# Proteome of extracellular vesicles from human OMM2.5 metastatic uveal melanoma cells under DMSO vehicle (1 to 265 of 1595)

OMM2.5 is a human cell line derived from metastatic uveal melanoma, a cancer of the eye's melanocytes that often spreads to the liver. The cells were kept for 24 hours in serum-free medium containing 0.1% DMSO, the vehicle control in a study of ergolide, a sesquiterpene lactone from Inula flowers with anti-cancer activity. Extracellular vesicles were collected from the conditioned medium by stepwise centrifugation and a final ultracentrifugation.

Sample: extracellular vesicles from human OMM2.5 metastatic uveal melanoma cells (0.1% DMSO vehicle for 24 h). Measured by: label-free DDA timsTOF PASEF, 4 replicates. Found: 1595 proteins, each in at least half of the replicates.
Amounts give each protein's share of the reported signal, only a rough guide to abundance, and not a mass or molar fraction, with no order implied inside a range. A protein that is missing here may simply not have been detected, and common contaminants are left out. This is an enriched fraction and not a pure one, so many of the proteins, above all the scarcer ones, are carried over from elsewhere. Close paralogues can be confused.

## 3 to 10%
symbol,description,usual_location
ACTB,"Actin, cytoplasmic 1",cytoplasm and cytoskeleton
SDCBP,Syntenin-1,cell junction and focal adhesion

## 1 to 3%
gene,description,usual_location
CD81,CD81 antigen,cell membrane and basolateral cell membrane
EEF1A1/EEF1A1P5/EEF1A2,Elongation factor 1-alpha 1,cytoplasm and nucleus
ENO1,Alpha-enolase,cytoplasm and cell membrane
GAPDH,Glyceraldehyde-3-phosphate dehydrogenase,cytoplasm and cytosol
HSPA8,Heat shock cognate 71 kDa protein,cytoplasm and melanosome
MFGE8,Lactadherin,membrane and secreted
MITD1,MIT domain-containing protein 1,late endosome membrane and midbody
PDCD6IP,Programmed cell death 6-interacting protein,cytoplasm and cytosol
RPS27A/UBB/UBC,Ubiquitin-ribosomal protein eS31 fusion protein,cytoplasm and nucleus
TUBA1B,Tubulin alpha-1B chain,cytoplasm and cytoskeleton

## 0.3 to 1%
gene,name,usual_location
ALDOA,Fructose-bisphosphate aldolase A,cytoplasm and myofibril
ARF3/ARF1,ADP-ribosylation factor 3,Golgi and cytoplasm
ARSA,Arylsulfatase A,endoplasmic reticulum and lysosome
CALR,Calreticulin,endoplasmic reticulum and cytoplasm
CD44,CD44 antigen,cell membrane and cell projection
CFL1,Cofilin-1,nucleus and cytoplasm
DNAJA1,DnaJ homolog subfamily A member 1,membrane and cytoplasm
EHD4,EH domain-containing protein 4,early endosome membrane and recycling endosome membrane
ERVK-24/ERVK-7/ERVK-9/…,Endogenous retrovirus group K member 24 Env polyprotein,cell membrane and virion
EZR,Ezrin,apical cell membrane and cell projection
FAM3C,Protein FAM3C,secreted and cytoplasmic vesicle
GSTP1,Glutathione S-transferase P,cytoplasm and mitochondrion
GYG1,Glycogenin-1,cytoplasm and nucleus
H2AC14/H2AC12/H2AJ/…,Histone H2A type 1-J,nucleus and chromosome
H2BC13/H2BC14/H2BC15/…,Histone H2B type 1-L,nucleus and chromosome
H4C1,Histone H4,nucleus and chromosome
HLA-A,"HLA class I histocompatibility antigen, A alpha chain",cell membrane and endoplasmic reticulum
HNRNPA1/HNRNPA1L2,Heterogeneous nuclear ribonucleoprotein A1,nucleus and cytoplasm
HNRNPA2B1,Heterogeneous nuclear ribonucleoproteins A2/B1,nucleus and nucleoplasm
HNRNPC,Heterogeneous nuclear ribonucleoproteins C1/C2,nucleus
HNRNPK,Heterogeneous nuclear ribonucleoprotein K,cytoplasm and nucleus
HSP90AB1,Heat shock protein HSP 90-beta,cytoplasm and melanosome
HSPA1A/HSPA1B,Heat shock 70 kDa protein 1A,cytoplasm and nucleus
HSPA6,Heat shock 70 kDa protein 6,
HSPD1,"60 kDa heat shock protein, mitochondrial",mitochondrion
IGSF8,Immunoglobulin superfamily member 8,cell membrane
LAMP2,Lysosome-associated membrane glycoprotein 2,lysosome and endosome membrane
LDHA,L-lactate dehydrogenase A chain,cytoplasm
LDHB,L-lactate dehydrogenase B chain,cytoplasm and mitochondrion
LGALS1,Galectin-1,secreted and extracellular space
MSN,Moesin,cell membrane and cytoplasm
P4HB,Protein disulfide-isomerase,endoplasmic reticulum and melanosome
PGK1,Phosphoglycerate kinase 1,cytoplasm and cytosol
PKM,Pyruvate kinase PKM,cytoplasm and nucleus
PLOD3,Multifunctional procollagen lysine hydroxylase and glycosyltransferase LH3,rough endoplasmic reticulum and endoplasmic reticulum
PPIA,Peptidyl-prolyl cis-trans isomerase A,cytoplasm and secreted
PRKCD,Protein kinase C delta type,cytoplasm and perinuclear region
PTGFRN,Prostaglandin F2 receptor negative regulator,endoplasmic reticulum and Golgi
PTMA,Prothymosin alpha,nucleus
RAB7A,Ras-related protein Rab-7a,cytoplasmic vesicle and phagosome membrane
RPL18,Large ribosomal subunit protein eL18,cytoplasm and cytosol
S100A9,Protein S100-A9,secreted and cytoplasm
SERBP1,SERPINE1 mRNA-binding protein 1,cytoplasm and nucleus
STOM,Stomatin,cell membrane and cytoplasm
TKT,Transketolase,
TUBB,Tubulin beta chain,cytoplasm and cytoskeleton
TUBB4B,Tubulin beta-4B chain,cytoplasm and cytoskeleton
YWHAE,14-3-3 protein epsilon,nucleus and cytoplasm

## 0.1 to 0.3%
gene,name,usual_location
ACTC1/ACTG2/ACTA1/…,"Actin, alpha cardiac muscle 1",cytoplasm and cytoskeleton
ADAM10,Disintegrin and metalloproteinase domain-containing protein 10,cell membrane and Golgi
AK2,"Adenylate kinase 2, mitochondrial",mitochondrion
ANKRD36C/ANKRD36/ANKRD36B,Ankyrin repeat domain-containing protein 36C,
ANXA2/ANXA2P2,Annexin A2,secreted and extracellular space
ANXA5,Annexin A5,
ANXA6,Annexin A6,cytoplasm and melanosome
ARHGDIA,Rho GDP-dissociation inhibitor 1,cytoplasm
ARL8B,ADP-ribosylation factor-like protein 8B,late endosome membrane and lysosome
ATP1A1,Sodium/potassium-transporting ATPase subunit alpha-1,cell membrane and basolateral cell membrane
ATP1B3,Sodium/potassium-transporting ATPase subunit beta-3,apical cell membrane and basolateral cell membrane
ATP5F1A,"ATP synthase F(1) complex subunit alpha, mitochondrial",mitochondrion and cell membrane
ATP5F1B,"ATP synthase F(1) complex subunit beta, mitochondrial",mitochondrion
B2M,Beta-2-microglobulin,secreted and cell surface
BROX,BRO1 domain-containing protein BROX,nucleus
C1QBP,"Complement component 1 Q subcomponent-binding protein, mitochondrial",mitochondrion and nucleus
C9orf72,Guanine nucleotide exchange factor C9orf72,cytoplasm and nucleus
CALM3/CALM2/CALM1,Calmodulin-3,cytoplasm and cytoskeleton
CANX,Calnexin,endoplasmic reticulum and mitochondrion
CAT,Catalase,peroxisome
CCT2,T-complex protein 1 subunit beta,cytoplasm
CD59,CD59 glycoprotein,cell membrane and secreted
CHMP4B,Charged multivesicular body protein 4b,cytoplasm and cytosol
CHMP5,Charged multivesicular body protein 5,cytoplasm and cytosol
CLIC1,Chloride intracellular channel protein 1,nucleus and cytoplasm
CLTC,Clathrin heavy chain 1,cytoplasmic vesicle membrane and membrane
COL11A1,Collagen alpha-1(XI) chain,secreted and extracellular space
CPSF7,Cleavage and polyadenylation specificity factor subunit 7,nucleus and cytoplasm
DIP2B,Disco-interacting protein 2 homolog B,cell projection and dendrite
ECHS1,"Enoyl-CoA hydratase, mitochondrial",mitochondrion
EEF2,Elongation factor 2,cytoplasm and nucleus
EHD1,EH domain-containing protein 1,recycling endosome membrane and early endosome membrane
FASN,Fatty acid synthase,cytoplasm and melanosome
GANAB,Neutral alpha-glucosidase AB,endoplasmic reticulum and Golgi
GCDH,"Glutaryl-CoA dehydrogenase, mitochondrial",mitochondrion
GLMP,Glycosylated lysosomal membrane protein,lysosome
GLUD1/GLUD2,"Glutamate dehydrogenase 1, mitochondrial",mitochondrion and endoplasmic reticulum
GNAI2,Guanine nucleotide-binding protein G(i) subunit alpha-2,cytoplasm and cytoskeleton
GNB1,Guanine nucleotide-binding protein G(I)/G(S)/G(T) subunit beta-1,
GPM6A,Neuronal membrane glycoprotein M6-a,cell membrane and cell projection
GPM6B,Neuronal membrane glycoprotein M6-b,cell membrane
GPRC5B,G-protein coupled receptor family C group 5 member B,cell membrane and cytoplasmic vesicle membrane
H1-2/H1-4/H1-3,Histone H1.2,nucleus and chromosome
H3C1/H3C15/H3-4/…,Histone H3.1,nucleus and chromosome
HEXB,Beta-hexosaminidase subunit beta,lysosome and cytoplasmic vesicle
HMGB1,High mobility group protein B1,nucleus and chromosome
HNRNPD,Heterogeneous nuclear ribonucleoprotein D0,nucleus and cytoplasm
HNRNPH1,Heterogeneous nuclear ribonucleoprotein H,nucleus and nucleoplasm
HNRNPH3,Heterogeneous nuclear ribonucleoprotein H3,nucleus
HSP90B1,Endoplasmin,endoplasmic reticulum and sarcoplasmic reticulum lumen
HSPA5,Endoplasmic reticulum chaperone BiP,endoplasmic reticulum and melanosome
HSPB1,Heat shock protein beta-1,cytoplasm and nucleus
HSPE1,"10 kDa heat shock protein, mitochondrial",mitochondrion
HSPG2,Basement membrane-specific heparan sulfate proteoglycan core protein,secreted and extracellular space
KCNJ12/KCNJ18,ATP-sensitive inward rectifier potassium channel 12,membrane and cell membrane
LAMP1,Lysosome-associated membrane glycoprotein 1,lysosome and endosome membrane
LCP1,Plastin-2,cytoplasm and cytoskeleton
M6PR,Cation-dependent mannose-6-phosphate receptor,lysosome
MCAM,Cell surface glycoprotein MUC18,membrane
MIF,Macrophage migration inhibitory factor,secreted and cytoplasm
MLANA,Melanoma antigen recognized by T-cells 1,endoplasmic reticulum and Golgi
MVB12A,Multivesicular body subunit 12A,cytoplasm and nucleus
NCL,Nucleolin,nucleus and nucleolus
NME2/NME2P1,Nucleoside diphosphate kinase B,cytoplasm and cell projection
NPM1,Nucleophosmin,nucleus and nucleolus
PARP1,Poly [ADP-ribose] polymerase 1,chromosome and nucleus
PDCD6,Programmed cell death protein 6,endoplasmic reticulum and cytoplasmic vesicle
PFN1,Profilin-1,cytoplasm and cytoskeleton
PLOD1,"Procollagen-lysine,2-oxoglutarate 5-dioxygenase 1",rough endoplasmic reticulum membrane
PLP1,Myelin proteolipid protein,cell membrane and myelin membrane
PPIB,Peptidyl-prolyl cis-trans isomerase B,virion and endoplasmic reticulum
PSMA3,Proteasome subunit alpha type-3,cytoplasm and nucleus
PSMA5,Proteasome subunit alpha type-5,cytoplasm and nucleus
PSMA6,Proteasome subunit alpha type-6,cytoplasm and nucleus
PSMA7,Proteasome subunit alpha type-7,cytoplasm and nucleus
PSMB1,Proteasome subunit beta type-1,cytoplasm and nucleus
PSMB2,Proteasome subunit beta type-2,cytoplasm and nucleus
PSMB4,Proteasome subunit beta type-4,cytoplasm and nucleus
PSMB6,Proteasome subunit beta type-6,cytoplasm and nucleus
RAB1A,Ras-related protein Rab-1A,Golgi and endoplasmic reticulum
RAB5C,Ras-related protein Rab-5C,cell membrane and early endosome membrane
RAB6A,Ras-related protein Rab-6A,Golgi and cytoplasmic vesicle
RACK1,Small ribosomal subunit protein RACK1,cell membrane and cytoplasm
RAP1B/RAP1BL,Ras-related protein Rap-1b,cell membrane and cytoplasm
RHOA,Transforming protein RhoA,cell membrane and cytoplasm
RPL12,Large ribosomal subunit protein uL11,cytoplasm
RPL14,Large ribosomal subunit protein eL14,cytoplasm
RPL17,Large ribosomal subunit protein uL22,cytoplasm
RPL3,Large ribosomal subunit protein uL3,nucleus and nucleolus
RPL6,Large ribosomal subunit protein eL6,cytoplasm and cytosol
RPL7A,Large ribosomal subunit protein eL8,cytoplasm
RPS15A,Small ribosomal subunit protein uS8,cytoplasm and nucleus
RPS2,Small ribosomal subunit protein uS5,cytoplasm and nucleus
RPS21,Small ribosomal subunit protein eS21,cytoplasm and cytosol
RPS3,Small ribosomal subunit protein uS3,cytoplasm and nucleus
RPS8,Small ribosomal subunit protein eS8,cytoplasm and membrane
RPSA,Small ribosomal subunit protein uS2,cell membrane and cytoplasm
S100A11,Protein S100-A11,cytoplasm and nucleus
SCAMP3,Secretory carrier-associated membrane protein 3,membrane
SCARB2,Lysosome membrane protein 2,lysosome
SFPQ,"Splicing factor, proline- and glutamine-rich",nucleus and cytoplasm
SLC3A2,Amino acid transporter heavy chain SLC3A2,apical cell membrane and cell membrane
SND1,Staphylococcal nuclease domain-containing protein 1,cytoplasm and nucleus
SOD1,Superoxide dismutase [Cu-Zn],cytoplasm and nucleus
SPTBN1,"Spectrin beta chain, non-erythrocytic 1",cytoplasm and cytoskeleton
SRSF3,Serine/arginine-rich splicing factor 3,nucleus and cytoplasm
STMN1,Stathmin,cytoplasm and cytoskeleton
STX7,Syntaxin-7,early endosome membrane
TFRC,Transferrin receptor protein 1,cell membrane and melanosome
TKTL1,Transketolase-like protein 1,cytoplasm
TM7SF3,Transmembrane 7 superfamily member 3,cell membrane
TPI1,Triosephosphate isomerase,cytoplasm
TRA2B,Transformer-2 protein homolog beta,nucleus
TSG101,Tumor susceptibility gene 101 protein,cytoplasm and early endosome membrane
TSPAN4,Tetraspanin-4,cell membrane
TSPAN6,Tetraspanin-6,membrane
TTN,Titin,cytoplasm and nucleus
TTYH3,Protein tweety homolog 3,cell membrane
TUFM,"Elongation factor Tu, mitochondrial",mitochondrion
VAT1,Synaptic vesicle membrane protein VAT-1 homolog,cytoplasm and mitochondrion
VCP,Transitional endoplasmic reticulum ATPase,cytoplasm and cytosol
VIM,Vimentin,cytoplasm and cytoskeleton
VPS28,Vacuolar protein sorting-associated protein 28 homolog,cell membrane and late endosome membrane
VPS37B,Vacuolar protein sorting-associated protein 37B,late endosome membrane
VPS37C,Vacuolar protein sorting-associated protein 37C,late endosome membrane
XRCC5,X-ray repair cross-complementing protein 5,nucleus and nucleolus
YBX1,Y-box-binding protein 1,cytoplasm and nucleus
YWHAZ,14-3-3 protein zeta/delta,cytoplasm and melanosome

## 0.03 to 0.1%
gene,protein_name,usual_location
ACTN1,Alpha-actinin-1,cytoplasm and cytoskeleton
ANP32A,Acidic leucine-rich nuclear phosphoprotein 32 family member A,nucleus and cytoplasm
ANP32E,Acidic leucine-rich nuclear phosphoprotein 32 family member E,cytoplasm and nucleus
ANXA4,Annexin A4,zymogen granule membrane
ARHGDIB,Rho GDP-dissociation inhibitor 2,cytoplasm and cytosol
BLMH,Bleomycin hydrolase,cytoplasm and cytoplasmic granule
CBX1,Chromobox protein homolog 1,nucleus
CCDC50,Coiled-coil domain-containing protein 50,cytoplasm
CCT4,T-complex protein 1 subunit delta,cytoplasm and melanosome
CD63,CD63 antigen,cell membrane and lysosome
CDC42,Cell division control protein 42 homolog,cell membrane and cytoplasm
CHMP2A,Charged multivesicular body protein 2a,late endosome membrane and nucleus
CTSZ,Cathepsin Z,lysosome
EVA1A,Protein eva-1 homolog A,endoplasmic reticulum and lysosome
FUS,RNA-binding protein FUS,nucleus
GGCT,Gamma-glutamylcyclotransferase,
GGH,Gamma-glutamyl hydrolase,secreted and extracellular space
GNA13,Guanine nucleotide-binding protein subunit alpha-13,cell membrane and melanosome
H2BC21/H2BC3/H2BC17/…,Histone H2B type 2-E,nucleus and chromosome
HEXA,Beta-hexosaminidase subunit alpha,lysosome
HLA-B,"HLA class I histocompatibility antigen, B alpha chain",cell membrane and endoplasmic reticulum
HNRNPA3,Heterogeneous nuclear ribonucleoprotein A3,nucleus
HNRNPAB,Heterogeneous nuclear ribonucleoprotein A/B,nucleus and cytoplasm
HNRNPF,Heterogeneous nuclear ribonucleoprotein F,nucleus and nucleoplasm
HNRNPU,Heterogeneous nuclear ribonucleoprotein U,nucleus and chromosome
HSP90AA1,Heat shock protein HSP 90-alpha,nucleus and cytoplasm
HSPA9,"Stress-70 protein, mitochondrial",mitochondrion and nucleus
IGF2R,Cation-independent mannose-6-phosphate receptor,Golgi and endosome membrane
IST1,IST1 homolog,cytoplasmic vesicle and cytoplasm
ITGA5,Integrin alpha-5,cell membrane and cell junction
ITGB1,Integrin beta-1,cell membrane and cell projection
KIF23,Kinesin-like protein KIF23,nucleus and cytoplasm
MACROH2A1,Core histone macro-H2A.1,nucleus and chromosome
MATR3,Matrin-3,nucleus
MDH1,"Malate dehydrogenase, cytoplasmic",cytoplasm and cytosol
MICAL1,[F-actin]-monooxygenase MICAL1,cytoplasm and cytoskeleton
MSH2,DNA mismatch repair protein Msh2,nucleus and chromosome
MYL12A/MYL12B/MYL9,Myosin regulatory light chain 12A,
NEDD4L,E3 ubiquitin-protein ligase NEDD4-like,cytoplasm and Golgi
PCBP1,Poly(rC)-binding protein 1,nucleus and cytoplasm
PDIA3,Protein disulfide-isomerase A3,endoplasmic reticulum and melanosome
PLEKHB2,Pleckstrin homology domain-containing family B member 2,recycling endosome membrane
PMEL,Melanocyte protein PMEL,endoplasmic reticulum and Golgi
PRDX1,Peroxiredoxin-1,cytoplasm and melanosome
PRDX6,Peroxiredoxin-6,cytoplasm and lysosome
PSMA1,Proteasome subunit alpha type-1,cytoplasm and nucleus
PSMA2,Proteasome subunit alpha type-2,cytoplasm and nucleus
PSMB5,Proteasome subunit beta type-5,cytoplasm and nucleus
PTTG1IP,Pituitary tumor-transforming gene 1 protein-interacting protein,membrane and cytoplasm
RAB11A/RAB11B,Ras-related protein Rab-11A,cell membrane and endosome membrane
RAB1B,Ras-related protein Rab-1B,cytoplasm and membrane
RAC1,Ras-related C3 botulinum toxin substrate 1,cell membrane and melanosome
RAP2B,Ras-related protein Rap-2b,recycling endosome membrane
RCC2,Protein RCC2,nucleus and nucleolus
RPL10A,Large ribosomal subunit protein uL1,cytoplasm
RPL11,Large ribosomal subunit protein uL5,nucleus and nucleolus
RPL13A,Large ribosomal subunit protein uL13,cytoplasm
RPL4,Large ribosomal subunit protein uL4,cytoplasm
RPL5,Large ribosomal subunit protein uL18,cytoplasm and nucleus
RPL7,Large ribosomal subunit protein uL30,cytoplasm
RPLP0/RPLP0P6,Large ribosomal subunit protein uL10,nucleus and cytoplasm
RPLP2,Large ribosomal subunit protein P2,
RPN1,Dolichyl-diphosphooligosaccharide--protein glycosyltransferase subunit 1,endoplasmic reticulum and melanosome
RPS3A,Small ribosomal subunit protein eS1,cytoplasm and nucleus
RTCB,RNA-splicing ligase RtcB homolog,nucleus and cytoplasm
SCARB1,Scavenger receptor class B member 1,cell membrane and membrane
SH3GL1,Endophilin-A2,cytoplasm and early endosome membrane
SLC1A5,Neutral amino acid transporter B(0),cell membrane and melanosome
SSB,Lupus La protein,nucleus
ST13/ST13P5/ST13P4,Hsc70-interacting protein,cytoplasm
SUPT16H,FACT complex subunit SPT16,nucleus and chromosome
SVIP,Small VCP/p97-interacting protein,membrane and smooth endoplasmic reticulum membrane
TSPAN14,Tetraspanin-14,cell membrane
TYRP1,"5,6-dihydroxyindole-2-carboxylic acid oxidase",melanosome membrane
UBE2V1,Ubiquitin-conjugating enzyme E2 variant 1,nucleus
VPS4B,Vacuolar protein sorting-associated protein 4B,late endosome membrane
YWHAB,14-3-3 protein beta/alpha,cytoplasm and melanosome

Syntenin-1, CD81, ALIX (PDCD6IP), lactadherin (MFGE8), IGSF8 and PTGFRN rank high, a set typical of small extracellular vesicles such as exosomes. Abundant cytosolic proteins like actin, GAPDH, enolase and heat shock proteins sit alongside them. Histones are also prominent, so an ultracentrifuged pellet like this may carry some nuclear or non-vesicular material.